# CCP110 Isoform of F1NHK0, Uncharacterized protein, Gallus gallus

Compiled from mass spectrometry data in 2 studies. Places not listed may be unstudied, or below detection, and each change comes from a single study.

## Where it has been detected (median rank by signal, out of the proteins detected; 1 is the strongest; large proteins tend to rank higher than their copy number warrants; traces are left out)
- brain — #3900 of 6300 (1 study)

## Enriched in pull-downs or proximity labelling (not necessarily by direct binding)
- anti-GFP pull-down of PCM1-GFP vs IgG control pull-down, in STIL knockout cells, in pull-downs of centriolar satellites from sucrose gradient fractions of chicken STIL knockout DT40 cells expressing PCM1-GFP: quantified only in anti-GFP PCM1 (n=4)
- anti-GFP pull-down of PCM1-GFP vs IgG control pull-down, in CEP152 knockout cells, in pull-downs of centriolar satellites from sucrose gradient fractions of chicken CEP152 knockout DT40 cells expressing PCM1-GFP: quantified only in anti-GFP PCM1 (n=3)